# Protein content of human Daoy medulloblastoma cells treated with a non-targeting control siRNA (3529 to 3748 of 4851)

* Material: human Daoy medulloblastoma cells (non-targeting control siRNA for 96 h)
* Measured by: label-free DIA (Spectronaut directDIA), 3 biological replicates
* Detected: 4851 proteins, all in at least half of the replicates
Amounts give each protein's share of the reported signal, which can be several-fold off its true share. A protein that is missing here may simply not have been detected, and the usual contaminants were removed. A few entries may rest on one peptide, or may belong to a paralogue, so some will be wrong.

Rank	Symbol	Accession	Protein	Abundance (ppm)
3529	ITSN2	Q9NZM3	Intersectin-2	23
3530	BRK1	Q8WUW1	Protein BRICK1	23
3531	ATG16L1	Q676U5	Autophagy-related protein 16-1	23
3532	PARP2	Q9UGN5	Poly [ADP-ribose] polymerase 2	23
3533	WFS1	O76024	Wolframin	23
3534	PCK2	Q16822	Phosphoenolpyruvate carboxykinase [GTP], mitochondrial	23
3535	COL4A2	P08572	Collagen alpha-2(IV) chain	23
3536	POLR3C	Q9BUI4	DNA-directed RNA polymerase III subunit RPC3	23
3537	MAP2K7	O14733	Dual specificity mitogen-activated protein kinase kinase 7	23
3538	PEX11B	O96011	Peroxisomal membrane protein 11B	22
3539	ZNF830	Q96NB3	Zinc finger protein 830	22
3540	MVK	Q03426	Mevalonate kinase	22
3541	SMDT1	Q9H4I9	Essential MCU regulator, mitochondrial	22
3542	KANK2	Q63ZY3	KN motif and ankyrin repeat domain-containing protein 2	22
3543	TXNRD2	Q9NNW7	Thioredoxin reductase 2, mitochondrial	22
3544	VCPIP1	Q96JH7	Deubiquitinating protein VCPIP1	22
3545	MAP3K4	Q9Y6R4	Mitogen-activated protein kinase kinase kinase 4	22
3546	WDFY1	Q8IWB7	WD repeat and FYVE domain-containing protein 1	22
3547	VAC14	Q08AM6	Protein VAC14 homolog	22
3548	RBM26	Q5T8P6	RNA-binding protein 26	22
3549	CNRIP1	Q96F85	CB1 cannabinoid receptor-interacting protein 1	22
3550	NDUFAF4	Q9P032	NADH dehydrogenase [ubiquinone] 1 alpha subcomplex assembly factor 4	22
3551	UFSP2	Q9NUQ7	Ufm1-specific protease 2	22
3552	HTATSF1	O43719	17S U2 SnRNP complex component HTATSF1	22
3553	FBXO30	Q8TB52	F-box only protein 30	22
3554	RAB11FIP5	Q9BXF6	Rab11 family-interacting protein 5	22
3555	SIL1	Q9H173	Nucleotide exchange factor SIL1	22
3556	QRICH1	Q2TAL8	Transcriptional regulator QRICH1	22
3557	DPH6	Q7L8W6	Diphthine--ammonia ligase	22
3558	TDP1	Q9NUW8	Tyrosyl-DNA phosphodiesterase 1	22
3559	CFDP1	Q9UEE9	Craniofacial development protein 1	22
3560	SAMD4B	Q5PRF9	Protein Smaug homolog 2	22
3561	SNX18	Q96RF0	Sorting nexin-18	22
3562	SERPINB2	P05120	Plasminogen activator inhibitor 2	22
3563	BLOC1S2	Q6QNY1	Biogenesis of lysosome-related organelles complex 1 subunit 2	22
3564	PTMS	P20962	Parathymosin	22
3565	HMBS	P08397	Porphobilinogen deaminase	22
3566	PRKAB1	Q9Y478	5'-AMP-activated protein kinase subunit beta-1	22
3567	FCHO2	Q0JRZ9	F-BAR domain only protein 2	22
3568	PCYOX1L	Q8NBM8	Prenylcysteine oxidase 1-like	22
3569	ERGIC2	Q96RQ1	Endoplasmic reticulum-Golgi intermediate compartment protein 2	22
3570	NABP2	Q9BQ15	SOSS complex subunit B1	22
3571	EFEMP1	Q12805	EGF-containing fibulin-like extracellular matrix protein 1	22
3572	MAP2K3	P46734	Dual specificity mitogen-activated protein kinase kinase 3	22
3573	TMEM245	Q9H330	Transmembrane protein 245	22
3574	PLP2	Q04941	Proteolipid protein 2	22
3575	SEL1L	Q9UBV2	Protein sel-1 homolog 1	22
3576	CDK13	Q14004	Cyclin-dependent kinase 13	22
3577	PPAN	Q9NQ55	Suppressor of SWI4 1 homolog	22
3578	SLC1A4	P43007	Neutral amino acid transporter A	22
3579	STK4	Q13043	Serine/threonine-protein kinase 4	22
3580	SMAD4	Q13485	Mothers against decapentaplegic homolog 4	22
3581	PGP	A6NDG6	Glycerol-3-phosphate phosphatase	22
3582	UBP1	Q9NZI7	Upstream-binding protein 1	22
3583	SS18	Q15532	Protein SSXT	22
3584	SMYD3	Q9H7B4	Histone-lysine N-methyltransferase SMYD3	22
3585	MAX	P61244	Protein max	22
3586	MIA2	Q96PC5	Melanoma inhibitory activity protein 2	22
3587	LEO1	Q8WVC0	RNA polymerase-associated protein LEO1	22
3588	ERMP1	Q7Z2K6	Endoplasmic reticulum metallopeptidase 1	22
3589	RUSF1	Q96GQ5	RUS family member 1	22
3590	SMG9	Q9H0W8	Nonsense-mediated mRNA decay factor SMG9	22
3591	OXA1L	Q15070	Mitochondrial inner membrane protein OXA1L	22
3592	PRCC	Q92733	Proline-rich protein PRCC	22
3593	AGO2	Q9UKV8	Protein argonaute-2	22
3594	GCC2	Q8IWJ2	GRIP and coiled-coil domain-containing protein 2	22
3595	TRMT11	Q7Z4G4	tRNA (guanine(10)-N(2))-methyltransferase TRMT11	22
3596	PCID2	Q5JVF3	PCI domain-containing protein 2	22
3597	ANAPC4	Q9UJX5	Anaphase-promoting complex subunit 4	22
3598	RTF2	Q9BY42	Replication termination factor 2	22
3599	NSD2	O96028	Histone-lysine N-methyltransferase NSD2	22
3600	INTS11	Q5TA45	Integrator complex subunit 11	22
3601	ARG2	P78540	Arginase-2, mitochondrial	22
3602	FAM114A1	Q8IWE2	Protein NOXP20	22
3603	ARID1A	O14497	AT-rich interactive domain-containing protein 1A	22
3604	VPS41	P49754	Vacuolar protein sorting-associated protein 41 homolog	21
3605	UBXN2A	P68543	UBX domain-containing protein 2A	21
3606	NOPCHAP1	Q8N5I9	NOP protein chaperone 1	21
3607	ALG1	Q9BT22	Chitobiosyldiphosphodolichol beta-mannosyltransferase	21
3608	RFT1	Q96AA3	Man(5)GlcNAc(2)-PP-dolichol translocation protein RFT1	21
3609	WDR6	Q9NNW5	tRNA (34-2'-O)-methyltransferase regulator WDR6	21
3610	SNAPIN	O95295	SNARE-associated protein Snapin	21
3611	SNF8	Q96H20	Vacuolar-sorting protein SNF8	21
3612	USP19	O94966	Ubiquitin carboxyl-terminal hydrolase 19	21
3613	ABCB6	Q9NP58	ATP-binding cassette sub-family B member 6	21
3614	FTSJ1	Q9UET6	tRNA (cytidine(32)/guanosine(34)-2'-O)-methyltransferase	21
3615	CENPV	Q7Z7K6	Centromere protein V	21
3616	TMEM263	Q8WUH6	Transmembrane protein 263	21
3617	PDPR	Q8NCN5	Pyruvate dehydrogenase phosphatase regulatory subunit, mitochondrial	21
3618	POGZ	Q7Z3K3	Pogo transposable element with ZNF domain	21
3619	PEX3	P56589	Peroxisomal biogenesis factor 3	21
3620	TSC2	P49815	Tuberin	21
3621	TRIM21	P19474	E3 ubiquitin-protein ligase TRIM21	21
3622	HMGA2	P52926	High mobility group protein HMGI-C	21
3623	CORO7	P57737	Coronin-7	21
3624	ACSS2	Q9NR19	Acetyl-coenzyme A synthetase, cytoplasmic	21
3625	CRABP2	P29373	Cellular retinoic acid-binding protein 2	21
3626	CDIPT	O14735	CDP-diacylglycerol--inositol 3-phosphatidyltransferase	21
3627	DBT	P11182	Lipoamide acyltransferase component of branched-chain alpha-keto acid dehydrogenase complex, mitochondrial	21
3628	GXYLT1	Q4G148	Glucoside xylosyltransferase 1	21
3629	CYB5A	P00167	Cytochrome b5	21
3630	MED25	Q71SY5	Mediator of RNA polymerase II transcription subunit 25	21
3631	VPS33A	Q96AX1	Vacuolar protein sorting-associated protein 33A	21
3632	ZER1	Q7Z7L7	Protein zer-1 homolog	21
3633	AHR	P35869	Aryl hydrocarbon receptor	21
3634	BCKDHA	P12694	2-oxoisovalerate dehydrogenase subunit alpha, mitochondrial	21
3635	RAP2C	Q9Y3L5	Ras-related protein Rap-2c	21
3636	RSPRY1	Q96DX4	RING finger and SPRY domain-containing protein 1	21
3637	EZH2	Q15910	Histone-lysine N-methyltransferase EZH2	21
3638	GFM2	Q969S9	Ribosome-releasing factor 2, mitochondrial	21
3639	LOXL3	P58215	Lysyl oxidase homolog 3	21
3640	CDC42EP4	Q9H3Q1	Cdc42 effector protein 4	21
3641	CEP41	Q9BYV8	Centrosomal protein of 41 kDa	21
3642	TXNL4A	P83876	Thioredoxin-like protein 4A	21
3643	KIFBP	Q96EK5	KIF-binding protein	21
3644	CHMP6	Q96FZ7	Charged multivesicular body protein 6	21
3645	MKLN1	Q9UL63	Muskelin	21
3646	HMGCL	P35914	Hydroxymethylglutaryl-CoA lyase, mitochondrial	21
3647	ADD3	Q9UEY8	Gamma-adducin	21
3648	SQLE	Q14534	Squalene monooxygenase	21
3649	DIDO1	Q9BTC0	Death-inducer obliterator 1	21
3650	NEK7	Q8TDX7	Serine/threonine-protein kinase Nek7	21
3651	AURKA	O14965	Aurora kinase A	21
3652	UBE2Q1	Q7Z7E8	Ubiquitin-conjugating enzyme E2 Q1	21
3653	PIP5K1A	Q99755	Phosphatidylinositol 4-phosphate 5-kinase type-1 alpha	21
3654	STEAP3	Q658P3	Metalloreductase STEAP3	21
3655	BCAR1	P56945	Breast cancer anti-estrogen resistance protein 1	21
3656	LPGAT1	Q92604	Acyl-CoA:lysophosphatidylglycerol acyltransferase 1	21
3657	PDRG1	Q9NUG6	p53 and DNA damage-regulated protein 1	21
3658	VTI1B	Q9UEU0	Vesicle transport through interaction with t-SNAREs homolog 1B	21
3659	NR2C2AP	Q86WQ0	Nuclear receptor 2C2-associated protein	21
3660	MED1	Q15648	Mediator of RNA polymerase II transcription subunit 1	21
3661	MAK16	Q9BXY0	Protein MAK16 homolog	21
3662	POLR1B	Q9H9Y6	DNA-directed RNA polymerase I subunit RPA2	21
3663	ZFAND2B	Q8WV99	AN1-type zinc finger protein 2B	21
3664	EPDR1	Q9UM22	Mammalian ependymin-related protein 1	21
3665	ECI1	P42126	Enoyl-CoA delta isomerase 1, mitochondrial	21
3666	CNOT10	Q9H9A5	CCR4-NOT transcription complex subunit 10	21
3667	RNF14	Q9UBS8	E3 ubiquitin-protein ligase RNF14	20
3668	DNAJC10	Q8IXB1	DnaJ homolog subfamily C member 10	20
3669	ELOA	Q14241	Elongin-A	20
3670	TBP	P20226	TATA-box-binding protein	20
3671	SMCHD1	A6NHR9	Structural maintenance of chromosomes flexible hinge domain-containing protein 1	20
3672	TFB2M	Q9H5Q4	Dimethyladenosine transferase 2, mitochondrial	20
3673	MRPS30	Q9NP92	Large ribosomal subunit protein mL65	20
3674	CBL	P22681	E3 ubiquitin-protein ligase CBL	20
3675	VPS36	Q86VN1	Vacuolar protein-sorting-associated protein 36	20
3676	NDE1	Q9NXR1	Nuclear distribution protein nudE homolog 1	20
3677	HEBP1	Q9NRV9	Heme-binding protein 1	20
3678	HDAC3	O15379	Histone deacetylase 3	20
3679	PCNT	O95613	Pericentrin	20
3680	DCK	P27707	Deoxycytidine kinase	20
3681	UBE2R2	Q712K3	Ubiquitin-conjugating enzyme E2 R2	20
3682	BIN3	Q9NQY0	Bridging integrator 3	20
3683	ARFGEF2	Q9Y6D5	Brefeldin A-inhibited guanine nucleotide-exchange protein 2	20
3684	GLE1	Q53GS7	mRNA export factor GLE1	20
3685	MCU	Q8NE86	Calcium uniporter protein, mitochondrial	20
3686	GRK2	P25098	Beta-adrenergic receptor kinase 1	20
3687	HAX1	O00165	HCLS1-associated protein X-1	20
3688	COX7C	P15954	Cytochrome c oxidase subunit 7C, mitochondrial	20
3689	PSMB10	P40306	Proteasome subunit beta type-10	20
3690	LAMTOR2	Q9Y2Q5	Ragulator complex protein LAMTOR2	20
3691	SLK	Q9H2G2	STE20-like serine/threonine-protein kinase	20
3692	SNX30	Q5VWJ9	Sorting nexin-30	20
3693	ZNRF2	Q8NHG8	E3 ubiquitin-protein ligase ZNRF2	20
3694	GCA	P28676	Grancalcin	20
3695	JUND	P17535	Transcription factor JunD	20
3696	SRBD1	Q8N5C6	S1 RNA-binding domain-containing protein 1	20
3697	LZTFL1	Q9NQ48	Leucine zipper transcription factor-like protein 1	20
3698	UPF2	Q9HAU5	Regulator of nonsense transcripts 2	20
3699	KDELR3	O43731	ER lumen protein-retaining receptor 3	20
3700	MED16	Q9Y2X0	Mediator of RNA polymerase II transcription subunit 16	20
3701	SDF2	Q99470	Stromal cell-derived factor 2	20
3702	XXYLT1	Q8NBI6	Xyloside xylosyltransferase 1	20
3703	USP4	Q13107	Ubiquitin carboxyl-terminal hydrolase 4	20
3704	RPP14	O95059	Ribonuclease P protein subunit p14	20
3705	ATL1	Q8WXF7	Atlastin-1	20
3706	TKFC	Q3LXA3	Triokinase/FMN cyclase	20
3707	LTV1	Q96GA3	Protein LTV1 homolog	20
3708	HYCC1	Q9BYI3	Hyccin	20
3709	HAGH	Q16775	Hydroxyacylglutathione hydrolase, mitochondrial	20
3710	ARHGAP5	Q13017	Rho GTPase-activating protein 5	20
3711	ERI1	Q8IV48	3'-5' exoribonuclease 1	20
3712	CCDC12	Q8WUD4	Coiled-coil domain-containing protein 12	20
3713	CD70	P32970	CD70 antigen	20
3714	OCLN	Q16625	Occludin	20
3715	HDHD2	Q9H0R4	Haloacid dehalogenase-like hydrolase domain-containing protein 2	20
3716	SUGP1	Q8IWZ8	SURP and G-patch domain-containing protein 1	20
3717	GET1	O00258	Guided entry of tail-anchored proteins factor 1	20
3718	RMC1	Q96DM3	Regulator of MON1-CCZ1 complex	20
3719	UQCC1	Q9NVA1	Ubiquinol-cytochrome c reductase complex assembly factor 1	20
3720	TMEM38B	Q9NVV0	Trimeric intracellular cation channel type B	20
3721	CHAMP1	Q96JM3	Chromosome alignment-maintaining phosphoprotein 1	20
3722	RIOX2	Q8IUF8	Ribosomal oxygenase 2	20
3723	ZNF787	Q6DD87	Zinc finger protein 787	20
3724	GMDS	O60547	GDP-mannose 4,6 dehydratase	20
3725	METTL16	Q86W50	RNA N(6)-adenosine-methyltransferase METTL16	20
3726	F3	P13726	Tissue factor	20
3727	DOLPP1	Q86YN1	Dolichyldiphosphatase 1	20
3728	EIF1AD	Q8N9N8	Probable RNA-binding protein EIF1AD	20
3729	TRAPPC2/TRAPPC2B	P0DI81	Trafficking protein particle complex subunit 2	20
3730	UBXN6	Q9BZV1	UBX domain-containing protein 6	20
3731	AFG2B	Q9BVQ7	ATPase family gene 2 protein homolog B	20
3732	GUSB	P08236	Beta-glucuronidase	20
3733	PIP4K2B	P78356	Phosphatidylinositol 5-phosphate 4-kinase type-2 beta	20
3734	EIF2D	P41214	Eukaryotic translation initiation factor 2D	20
3735	ERI3	O43414	ERI1 exoribonuclease 3	20
3736	XPO4	Q9C0E2	Exportin-4	20
3737	URI1	O94763	Unconventional prefoldin RPB5 interactor 1	20
3738	IGFBP4	P22692	Insulin-like growth factor-binding protein 4	20
3739	CMBL	Q96DG6	Carboxymethylenebutenolidase homolog	20
3740	RPS6KA1	Q15418	Ribosomal protein S6 kinase alpha-1	20
3741	RWDD1	Q9H446	RWD domain-containing protein 1	20
3742	MRPL14	Q6P1L8	Large ribosomal subunit protein uL14m	19
3743	CUX2	O14529	Homeobox protein cut-like 2	19
3744	SYAP1	Q96A49	Synapse-associated protein 1	19
3745	UQCC2	Q9BRT2	Ubiquinol-cytochrome c reductase complex assembly factor 2	19
3746	SNX7	Q9UNH6	Sorting nexin-7	19
3747	LMCD1	Q9NZU5	LIM and cysteine-rich domains protein 1	19
3748	CSNK1D	P48730	Casein kinase I isoform delta	19